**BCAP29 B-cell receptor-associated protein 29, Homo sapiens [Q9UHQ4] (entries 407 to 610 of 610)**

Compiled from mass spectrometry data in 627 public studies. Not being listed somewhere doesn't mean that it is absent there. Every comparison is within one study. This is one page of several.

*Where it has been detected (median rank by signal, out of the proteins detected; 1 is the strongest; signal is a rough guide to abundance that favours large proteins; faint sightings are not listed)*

breast tumor — no. 4200 of 6700 (1 study)
KG-1a cells — no. 4000 of 6000 (1 study)
kidney cortex — no. 4100 of 6200 (1 study)
HEK293T cells — no. 4200 of 6700 (8 studies, middle half 3900 to 4900)
iPSC-derived midbrain dopaminergic neurons — no. 4300 of 6800 (2 studies, 3600 to 4900)
LPS141 cells — no. 4200 of 6600 (1 study)
A549-hACE2 cells (Homo sapiens with Severe acute respiratory syndrome coronavirus 2) — no. 4300 of 6700 (1 study)
HMy2.C1R cells — no. 4600 of 7700 (1 study)
A549-hACE2 cells — no. 4300 of 6700 (1 study)
SK-MEL-2 cells — no. 4300 of 6600 (1 study)
colorectal cancer organoids — no. 4300 of 6400 (1 study)
U1 cells (Homo sapiens with Human immunodeficiency virus 1) — no. 4300 of 6400 (1 study)
jejunal enterocytes — no. 4200 of 6200 (1 study)
HEK293 Flp-In cells — no. 5000 of 8400 (1 study)
Jurkat cells — no. 4800 of 7600 (6 studies, 3400 to 5800)
ovarian tumor — no. 4700 of 7300 (3 studies, 3400 to 5000)
H460 cells — no. 4500 of 6500 (1 study)
LS180 cells — no. 5800 of 11000 (1 study)
Flp-In T-REx 293 cells — no. 5200 of 8300 (1 study)
HepG2 cells — no. 5100 of 7800 (7 studies, 1300 to 5800)
MCF10A cells — no. 4900 of 7400 (3 studies, 2500 to 6500)
SU.86.86 cells — no. 5100 of 7900 (1 study)
SK-N-BE(2) cells — no. 5000 of 7600 (1 study)
NALM-6 cells — no. 5200 of 8100 (1 study)
MV4-11 cells — no. 5100 of 7700 (2 studies, 3800 to 6300)
mobilized peripheral blood CD34+ cells — no. 5300 of 8300 (1 study)
Merkel cell carcinoma xenograft tumor (Homo sapiens with Mus musculus) — no. 6200 of 11000 (1 study)
LS1034 cells — no. 5300 of 7900 (1 study)
trophectoderm-like cells — no. 5600 of 8600 (1 study)

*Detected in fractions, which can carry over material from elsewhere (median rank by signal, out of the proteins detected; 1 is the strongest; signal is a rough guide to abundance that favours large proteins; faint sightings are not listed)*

metastatic melanoma tissue, extracellular vesicles — no. 300 of 6000 (1 study)
HEK293T cells, SEC61b-positive ER membrane vesicles — no. 220 of 1700 (1 study)
HEK293T cells, REEP5-positive ER membrane vesicles — no. 350 of 3700 (1 study)
ARPE-19 cells, late endosomes — no. 490 of 2400 (1 study)
Kelly cells, plasma membrane — no. 610 of 3400 (1 study)
fibroblasts, organelles (Homo sapiens with Murine respirovirus) — no. 920 of 6700 (1 study)
retinal pigment epithelium, mitochondria-enriched fraction — no. 730 of 4100 (1 study)
fibroblasts, organelles — no. 940 of 6700 (1 study)
glioblastoma cells, mitochondria-associated membranes — no. 1000 of 7500 (1 study)
liver, microsomes — no. 740 of 3800 (1 study)
SHEP21N cells, membranes — no. 780 of 3200 (1 study)
cerebral cortex, microvessels — no. 1100 of 6100 (1 study)
brain white matter, myelin — no. 1000 of 4600 (1 study)
ascites, extracellular vesicles — no. 840 of 2900 (1 study)
myoblasts, membranes — no. 850 of 3000 (1 study)
SH-SY5Y cells, plasma membrane — no. 1200 of 4600 (1 study)
fibroblasts, nucleus — no. 1400 of 6600 (1 study)
fibroblasts, nucleus (Homo sapiens with Murine respirovirus) — no. 1500 of 6600 (1 study)
spinal cord, synaptoneurosomes — no. 1400 of 5500 (1 study)
HEK293T cells, microsomes — no. 1500 of 5600 (1 study)

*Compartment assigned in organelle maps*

endoplasmic reticulum — MRC-5 cells, fibroblasts, HEK293 cells
endoplasmic reticulum, including peroxisome — HCC827 cells, NCI-H322 cells, U251 cells

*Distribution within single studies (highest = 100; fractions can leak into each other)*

central nervous system cancer cell lines 100, skin cancer cell lines 82, thyroid cancer cells 76, upper aerodigestive tract cancer cell lines 54, down to haematopoietic and lymphoid cancer cell lines 20
MDA-MB-157 cells 100, SUM149PT cells 99, MCF7 cells 86, HCC38 cells 67, down to T47D cells 47
SUM185PE cells 100, MDA-MB-231 cells 83, MDA-MB-468 cells 80, BT-549 cells 70, down to HCC2157 cells 34
foreskin fibroblasts 100, embryoid bodies 44, induced pluripotent stem cells 37
RKO cells 100, HT-29 cells 60, induced pluripotent stem cells 39
foreskin fibroblasts 100, embryoid bodies 42, embryonic stem cells 32
foreskin fibroblasts 100, embryoid bodies 57, embryonic stem cells 36
OCI-AML3 cells 100, PL-21 cells 81, MM6 cells 79, Mono-Mac-6 cells 75, down to RS4;11 cells 9
SH-4 cells 100, SK-MEL-3 cells 89, G-361 cells 60, SK-MEL-1 cells 51, down to A375 cells 21
pelvis 100, vertebra 45, skull 37
RPE1 cells 100, U2OS cells 60, HCT116 cells 28, HEK293T cells 20
SNU-387 cells 100, PLC/PRF/5 cells 63, HLE cells 56, HLF cells 50, down to HepG2 cells 10
NCI-H2030 cells 100, SK-MEL-2 cells 53, NCI-H1975 cells 46, K562 cells 44, down to Jurkat cells 16
AsPC-1 cells 100, PANC-1 cells 77, HPAC cells 68, SW1990 cells 47, down to MIA PaCa-2 cells 14
GIN31 cells 100, astrocytes 52, GIN8 cells 52, GIN28 cells 34
GIN31 cells membranes 100, GIN8 cells membranes 56, GIN28 cells membranes 26, astrocytes membranes 24
fractions of HEK293T cells: REEP5-positive ER membrane vesicles 100, microsomes 6, whole 3
fractions of HEK293T cells: SEC61b-positive ER membrane vesicles 100, microsomes 14, whole 5
fractions of MDA-MB-231 cells: large extracellular vesicles 100, motile vesicles 93, blebbisomes 70, small extracellular vesicles 10

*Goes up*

migrasomes purified from human 786-O renal carcinoma cells | ITM2B knockdown vs control | 1.6× (n=3)
human A375 melanoma cells | gemcitabine (20 nM, 24 h) vs untreated | 1.5× (n=3)
human A549 cells | PR8 wild-type influenza A virus infection vs mock | 1.5× (n=6)
human ASC/TERT1 adipose-derived mesenchymal stem cells carrying an empty vector | osteogenic induction for 14 days vs growth medium (day 0), mock control cells | 1.8× (n=3)
human bone marrow-derived mesenchymal stromal cells expanded in culture | adipogenic differentiation (14 days) vs undifferentiated | 2.4× (n=5)
surgically resected breast tissue from patients with triple-negative breast cancer | triple-negative breast tumor vs matched adjacent non-tumor tissue | 1.8× (n=9)
human cerebral organoids derived from stem cells | day 25 vs day 0 of differentiation | 2× (n=4)
human cerebral organoids derived from stem cells | day 43 vs day 0 of differentiation | 1.5× (n=4)
human cerebral organoids derived from stem cells | day 70 vs day 0 of differentiation | 1.5× (n=4)
human cerebral organoids derived from stem cells | day 120 vs day 0 of differentiation | 1.7× (n=4)
10-week cortical organoids differentiated from human induced pluripotent stem cells vs human induced pluripotent stem cells (UCLiOO017-A-1 line) | cortical organoids (IDMA medium) vs undifferentiated iPSCs | 1.7× (n=3)
cultured human cells (FamC set) | Torin plus ATR inhibitor vs Torin alone | 1.5× (n=4)
human neocortex-derived neuroepithelial stem cell cultures | 60 days of differentiation vs undifferentiated stem cells | 2.9× (n=3)
embryoid bodies differentiated from human HS980 embryonic stem cells vs human HS980 embryonic stem cells | embryoid body differentiation vs undifferentiated stem cells | 1.6× (n=3)
human GSC456 glioblastoma stem cells | YRDC knockdown vs control knockdown, both in high threonine medium | 1.5× (n=4)
human HCC827 lung adenocarcinoma cells | gefitinib-resistant HCC827/GR vs parental HCC827 | 1.5× (n=3)
human Flp-In T-REx HEK293 cells inducibly expressing V5-FLAG-tagged GCase or empty vector | E326K GCase overexpression vs empty vector | 1.6× (n=2)
human Flp-In T-REx HEK293 cells inducibly expressing V5-FLAG-tagged GCase or empty vector | L444P GCase overexpression vs empty vector | 1.3× (n=2)
human HEK293 cells | FLAG-UPF3A overexpression vs wild type | quantified only in UPF3A overexpression (n=4)
human HEK293 cells | ATP5F1B knockout vs wild type | 1.5× (n=3)
human HEK293 cells | SDHA knockout vs control | 1.6× (n=3)
3D spheroids of primary human hepatocytes | serum-free substitute vs fetal bovine serum at seeding, 2 weeks culture | quantified only in Serum-free week 2 (n=4)
human HFFF-TERT fibroblasts, cell-surface glycoprotein enrichment | vaccinia virus infection (18 h) vs mock | 1.8× (n=2)
human HT-1080 fibrosarcoma cells | miR-940 overexpression vs control pre-miR transfection | 2.8× (n=4)
human Huh7 hepatoma cells | MERS-CoV infection (24 h) vs mock | 1.3× (n=3)
induced hepatocytes differentiated from human iPSCs in culture vs human induced pluripotent stem cells | induced hepatocytes vs iPSCs, both control | 1.7× (n=5)
human hiPSC-derived Ngn2-induced neurons vs human hiPSCs | Ngn2-induced neurons (18 days) vs hiPSCs | 7.9× (n=2)
human H9 embryonic stem cell-derived induced neurons at day 20 of differentiation | ATG12 knockout vs wild type | 1.4× (n=4)
human iPSC-derived cells carrying doxycycline-inducible NGN2, cultured feeder-free | day 7 of neuronal induction vs undifferentiated iPSCs | 2.5× (n=3)
human iPSC-derived cells carrying doxycycline-inducible NGN2, cultured feeder-free | day 14 of neuronal induction vs undifferentiated iPSCs | 2.5× (n=3)
human induced pluripotent stem cells differentiated into keratinocytes in culture | day 17 of differentiation vs day 0 | 2.1× (n=5)
human KOLF2.1J iPSCs differentiated into neurons in culture | day 10 of neuronal differentiation vs undifferentiated iPSCs | 2× (n=5)
human KOLF2.1J iPSCs differentiated into neurons in culture | day 21 of neuronal differentiation vs undifferentiated iPSCs | 1.6× (n=5)
human Ff-I01 iPSCs differentiated into hepatocyte-like cells in 2D culture | day 4 of differentiation vs day 0 iPSCs | 1.5× (n=2)
human Ff-I01 iPSCs differentiated into hepatocyte-like cells in 2D culture | day 7 of differentiation vs day 0 iPSCs | 2.3× (n=3)
human Ff-I01 iPSCs differentiated into hepatocyte-like cells in 2D culture | day 9 of differentiation vs day 0 iPSCs | 3× (n=3)
human Ff-I01 iPSCs differentiated into hepatocyte-like cells in 2D culture | day 11 of differentiation vs day 0 iPSCs | 3.5× (n=3); this study has 3 more such comparisons
human JMSU1 bladder cancer cells | erdafitinib-resistant vs parental | 1.8× (n=3)
lysosomes isolated by Lyso-IP from human K562 CRISPRi cells (total lysosomal extract) | ATP6V1E1 knockdown vs non-targeting control | 1.4× (n=3)
left ventricular myocardial tissue of human adults | aortic valve stenosis vs mitral valve regurgitation | 2× (n=17)
immune cell-depleted cell pellets (tumor, hepatocyte and stromal cells) from liver tissue of patients with hepatocellular carcinoma | hepatocellular carcinoma tumor vs adjacent non-tumorous liver | 1.8× (n=29)
human LNCaP cells grown in charcoal-stripped serum medium | 10 nM R1881 vs ethanol vehicle | 4.3× (n=3)
human LNCaP cells | compound T (48 h) vs DMSO | 2.1× (n=3)
membrane proteins from human lung adenocarcinoma cell lines | CL1-5 cell line vs CL1-0 cell line | 1.6× (n=3)
human MCF10A cells | TGF-β1 (10 days) vs untreated | 1.8× (n=2)
human MCF7 breast cancer cells | STARD7 shRNA knockdown vs control shRNA | 1.7× (n=3)
human MCF7 breast cancer cells | long-term estrogen-deprived (LTED) vs parental, both serum-starved and unstimulated | 1.9× (n=3)
human MCF7 breast cancer cells | long-term estrogen-deprived (LTED) cells in their own estrogen-free medium vs parental cells in normal medium | 1.6× (n=3)
human MDA-MB-231 breast cancer cells | palbociclib (7 days) vs DMSO, in serum-containing medium | 1.4× (n=2)
human MDA-MB-231 breast cancer cells | palbociclib (7 days) vs DMSO, serum-free medium for the last 24 h | 1.5× (n=3)
human MDA-MB-231 triple-negative breast cancer cells | radioresistant vs parental (radiosensitive) | 2× (n=3)
3D neural stem cell spheroids derived from human SBAD2 iPSCs by neural induction vs human SBAD2 induced pluripotent stem cells | day 21 neural stem cells vs day 0 iPSCs | quantified only in D21 control (n=5)
human OCI-Ly18 diffuse large B cell lymphoma cells | DOT1L inhibitor plus EZH2 inhibitor vs DMSO | 1.7× (n=4)
human PaTu-8902 pancreatic cancer cells | 500 nM brequinar (7 days) vs DMSO | 1.8× (n=3)
human PaTu-8902 pancreatic cancer cells | 5 uM brequinar (7 days) vs DMSO | 1.8× (n=3)
human PaTu-8988T pancreatic cancer cells | 5 uM brequinar (24 h) vs DMSO | 1.4× (n=3)
human RD-ES Ewing sarcoma cells with doxycycline-inducible EWSR1-FLI1 shRNA | doxycycline-induced EWSR1-FLI1 knockdown vs untreated | 1.5× (n=3)
human ReNcell neural stem cells differentiated into neurons | day 8 vs day 0 of neuronal induction, 2D culture | 1.8× (n=2)
human ReNcell neural stem cells differentiated into neurons | day 18 vs day 0 of neuronal induction, 2D culture | 1.9× (n=2)
human ReNcell neural stem cells differentiated into neurons | day 8 vs day 0 of neuronal induction, 3D culture | 1.6× (n=2)
human ReNcell neural stem cells differentiated into neurons | day 18 vs day 0 of neuronal induction, 3D culture | 2.1× (n=2)
human SEM B-cell acute lymphoblastic leukemia cells carrying an auxin-inducible degron on CTCF | CTCF degradation by IAA (48 h) vs untreated | 1.4× (n=3)
in vitro differentiated human SGBS adipocytes | 10 µM TBBPA vs DMSO (8 days) | 1.8× (n=4)
human SH-SY5Y neuroblastoma cells | differentiated vs undifferentiated, wild type | 2.2× (n=3)
human SH-SY5Y neuroblastoma cells | retinoic acid in 10% FBS for 6 days vs undifferentiated | 4.5× (n=3)
human SH-SY5Y neuroblastoma cells | retinoic acid then retinoic acid plus TPA in 10% FBS for 6 days vs undifferentiated | 4.9× (n=3)
human SH-SY5Y neuroblastoma cells | retinoic acid in 3% FBS for 6 days vs undifferentiated | 5.3× (n=3)
human SH-SY5Y neuroblastoma cells | retinoic acid then retinoic acid plus TPA in 3% FBS for 6 days vs undifferentiated | 3.1× (n=3)
human SH-SY5Y neuroblastoma cells | differentiation for 10 days vs undifferentiated, wild type | 1.5× (n=3)
patient-derived SU-DIPGXIII diffuse midline glioma cells | FB23-2 (8 µM, 24 h) vs DMSO | 3.7× (n=3)
intact dorsal forebrain-enriched telencephalic organoids grown from human H9 embryonic stem cells | day 60 vs day 40 | 1.3× (n=3)
PMA-differentiated human THP-1 macrophages vs human THP-1 cells | PMA-differentiated M0 macrophages vs undifferentiated THP-1 monocytes | 2.4× (n=3)
human naive pluripotent stem cells differentiated in 2D culture toward trophectoderm | 2% DMSO vs N2B27 medium without DMSO | 1.8×
human U1 promonocytic cells latently infected with HIV-1 | prostratin vs untreated | 1.3× (n=3)
human U1 promonocytic cells latently infected with HIV-1 | DON vs untreated | 1.7× (n=3)
human U1 promonocytic cells latently infected with HIV-1 | DON plus prostratin vs untreated | 1.9× (n=3)
human U937 promonocytic cells | DON vs untreated | 1.8× (n=3)
human U937 promonocytic cells | DON plus prostratin vs untreated | 2× (n=3)
tissue-engineered human veins | reconditioning with whole blood vs decellularized | 2.7× (n=15)

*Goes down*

human 22Rv1 prostate cancer cells | PeS-9 (4 µM, 48 h) vs DMSO vehicle | 1.7× (n=3)
human 22Rv1 prostate cancer cells vs human RWPE-1 benign prostate epithelial cells | 22Rv1 prostate cancer cells vs benign RWPE-1 cells, both in MEM | 1.5× (n=3)
human A431 epidermoid carcinoma cells | gefitinib (48 h) vs untreated, both with BCL6 siRNA | 1.4× (n=3)
primary B cells isolated from human peripheral blood and cultured | EBV infection (4 days) vs uninfected | 1.4× (n=3)
primary B cells isolated from human peripheral blood and cultured | EBV infection (7 days) vs uninfected | 1.6× (n=3)
primary B cells isolated from human peripheral blood and cultured | EBV infection (14 days) vs uninfected | 1.6× (n=3)
human Calu-3 cells | SARS-CoV-2 infection (24 h) vs mock | 1.4× (n=3)
brain microvessels isolated from post-mortem human cortex | development group (neonates and infants) vs children and adults | 1.8× (n=10)
cultured human cells (FamC set) | Torin vs DMSO | 1.5× (n=4)
human induced pluripotent stem cells 201B7 vs human dermal fibroblasts HDF1388 in culture | iPSC 201B7 vs parental dermal fibroblasts | 6.8× (n=3)
infrarenal abdominal aorta tissue from human adults | aneurysm tissue without thrombus vs control aorta | 4.6× (n=5)
human jejunal enteroids derived from adult stem cells | apical-out suspension culture vs Matrigel culture, both in differentiation medium for 6 days | 9.1× (n=4)
human K029A melanoma cells | chronic BRAF-inhibitor resistant vs parental, both DMSO-treated | 1.3× (n=3)
immortalized human KM155C25 skeletal muscle satellite cells | differentiation day 3 (72 h) vs proliferating myoblasts (day -1) | 1.3× (n=3)
human MM.1S multiple myeloma cells | palbociclib (24 h) vs DMSO | 1.3× (n=2)
human OE33 oesophageal adenocarcinoma cells | radioresistant OE33R vs parental radiosensitive OE33P | 3.1× (n=4)
human induced pluripotent stem cell-derived retinal pigment epithelium monolayers | 48 h after enzymatic dissociation vs undissociated monolayer | 1.4× (n=3)
human SW620 colorectal adenocarcinoma cells vs human SW480 colorectal adenocarcinoma cells | SW620 vs SW480 cells | 2.3× (n=3)
human U251 glioblastoma cells under continuous temozolomide treatment | temozolomide for 6 days vs untreated | 2.1× (n=5)
human U-2 OS osteosarcoma cells | CPSF6 knockdown vs non-silencing control, both at 37 °C | quantified only in control 37 °C (n=4)
human U-2 OS osteosarcoma cells | CPSF6 knockdown vs non-silencing control, both at 39 °C | 1.7× (n=4)

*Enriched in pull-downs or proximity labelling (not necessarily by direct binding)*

anti-HA pull-downs of ER-enriched post-mitochondrial fractions from human A549 cells | calnexin-HA pull-down vs untagged-cell pull-down, mock-infected | 10× (n=6)
human HEK293T cells expressing EMC3-mScarlet epitope-tag constructs | ER-tag anti-HA IP vs control-tag IP | quantified only in ER IP (n=3)
streptavidin pull-downs from ER membrane fractions of human HEK293T cells treated with oleic acid | TurboID-TMEM120A vs TurboID-NES | 5.7× (n=3)
streptavidin pull-downs of biotinylated proteins from human HMC-1.2 mast cell leukemia cells expressing IRE1α-TurboID vs streptavidin pull-downs of biotinylated proteins from human HMC-1.2 mast cell leukemia cells expressing V5-TurboID | IRE1α-TurboID vs V5-TurboID control, both with tunicamycin | quantified only in IRE1a TM (n=3)
GFP-Trap pull-downs from lentivirally transduced human HUVECs | mEGFP-SEC22B pull-down vs mEGFP alone pull-down | 16× (n=3)
streptavidin pull-downs from human cells with doxycycline-induced NRAS Q61R expression after 14 days of senescence induction | 673A-Ald probe pull-down vs DMSO no-probe control | quantified only in 673A-Ald probe (n=4)
streptavidin-enriched proteins from human SJSA-1 cells photo-crosslinked with clickable probes | probe 2 vs Navtemadlin alone without probe | quantified only in Probe 2 (n=4)
biotin-azide Neutravidin pull-downs of photo-crosslinked probe-labelled proteins from human SJSA-1 cells | OB-b3 probe (1 µM) vs null probe (20 µM) | quantified only in OB-b3 probe (n=4)
biotin-azide Neutravidin pull-downs of photo-crosslinked probe-labelled proteins from human SJSA-1 cells | OP-1 probe (10 µM) vs null probe (20 µM) | quantified only in OP-1 probe (n=4)
biotin-azide Neutravidin pull-downs of photo-crosslinked probe-labelled proteins from human SJSA-1 cells | PP-2 probe (5 µM) vs null probe (20 µM) | quantified only in PP-2 probe (n=4)
streptavidin-type (NeutrAvidin) enrichment of probe-labelled proteins from human SJSA-1 cells | OB-b3 probe vs parent compound OB-b alone | quantified only in probe (n=4)
anti-TBC1D4 immunoprecipitates from human skeletal muscle | anti-TBC1D4 pull-down (basal) vs control IgG | quantified only in Basal (n=4)

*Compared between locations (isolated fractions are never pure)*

Homo sapiens A549 cells | late vs early endosomes, infected without amphotericin B | 1.6× lower (n=3)
extracellular vesicles isolated by density gradient from postmortem brain tissue of individuals with Alzheimer's disease | density fraction 4 (endo-lysosomal-enriched EVs) vs fraction 1 (plasma membrane-enriched EVs) | 2.9× higher (n=8)
extracellular vesicles isolated by density gradient from postmortem brain tissue of individuals with Alzheimer's disease | density fraction 8 vs fraction 1 | 2.7× higher (n=5)
Homo sapiens CD4+ T cells | membrane/organelle fraction vs cytosol, resting cells | 5.6× higher (n=3)
cortical brain tissue of healthy adult humans | isolated cerebral vessels vs bulk cortical tissue | 6.6× higher (n=4)
Homo sapiens | fibroblasts vs iPSCs | 2.7× higher (n=3)
Homo sapiens | foreskin fibroblasts vs H9 embryonic stem cells | 3.1× higher (n=3)
Homo sapiens | foreskin fibroblasts vs HS980 embryonic stem cells | 2.7× higher (n=3)
Homo sapiens | immortalized HCMEC/D3 cells vs primary HBMVEC | 1.7× lower (n=3)
human HEK293T cells expressing cleavable epitope-tagged SEC61b | microsomes vs cell lysate | 2.3× higher (n=3)
Homo sapiens | HepG2 cells vs PH5CH hepatocytes | 2.5× lower (n=3)
Homo sapiens | HLE cells vs PH5CH hepatocytes | 1.9× higher (n=3)
Homo sapiens | HT-29 cells vs iPSCs | 1.5× higher (n=3)
sorted cells of the IDH1-mutant astrocytoma-derived line LGG275 after growth factor withdrawal | CD44-negative GLAST-negative oligodendrocyte-like cells vs CD44-positive GLAST-positive astrocyte-like cells | 1.7× lower (n=3)
extracellular vesicles from human MDA-MB-231 breast cancer cells | MoVes vs small EVs | 9.2× higher (n=3)
human neural stem cells | nucleus vs whole cell input | 1.8× lower (n=4)
human neural stem cells | nucleus vs cytosol | 1.7× lower (n=4)
Homo sapiens | hSYN1::dTomato+ neurons vs SOX2::EGFP+ progenitors at day 40 | 1.7× lower (n=3)
Homo sapiens | RKO cells vs iPSCs | 2.5× higher (n=3)
Homo sapiens | skull vs pelvis | 2.4× lower (n=15)

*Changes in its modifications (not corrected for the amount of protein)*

S216 phosphorylation (Q9UHQ4): human PANC-1 pancreatic carcinoma cells | vvDD-IL2 vaccinia virus infection vs mock | 1.4× higher (n=4)